== Muscle acylcarnitines in obese adults with high versus low adipose fatty acid release ==

Obese adults were grouped by how fast their adipose tissue releases fatty acids into the blood, with a high rate signalling adipose insulin resistance. Muscle biopsies taken before a hyperinsulinemic-euglycemic clamp were analysed for acylcarnitines. These are the carnitine-bound fatty acyl groups that enter mitochondria for beta-oxidation.

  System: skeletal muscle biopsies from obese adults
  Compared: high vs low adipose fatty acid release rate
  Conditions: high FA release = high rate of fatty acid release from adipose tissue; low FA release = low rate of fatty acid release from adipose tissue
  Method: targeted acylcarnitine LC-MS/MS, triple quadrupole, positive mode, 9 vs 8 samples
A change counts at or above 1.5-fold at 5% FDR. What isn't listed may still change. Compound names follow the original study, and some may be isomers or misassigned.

Of 26 compounds compared, none was higher and 14 lower in “high FA release” than in “low FA release”.

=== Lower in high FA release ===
molecule,factor,same direction in
CAR 10:0,3.6x,8/9
CAR 20:4,3.3x,9/9
CAR 12:0,2.9x,7/9
CAR 12:1,2.8x,8/9
CAR 14:1,2.7x,8/9
CAR 14:2,2.7x,8/9
CAR 10:1,2.6x,8/9
CAR 16:1,2.5x,8/9
CAR 14:0,2.5x,8/9
CAR 16:0,2.1x,8/9
CAR 18:3,2.1x,9/9
CAR 18:1,2.1x,8/9
CAR 8:0,2.1x,9/9
CAR 18:2,2x,9/9

The lower species in the high-release group run from medium-chain (C8 to C12) to long-chain (C14 to C20:4) acylcarnitines. Free carnitine and short-chain species such as acetyl-, propionyl- and butyrylcarnitine are not among them. The groups are different people classified by adipose lipolysis rather than by an intervention, so other traits that differ between them could contribute.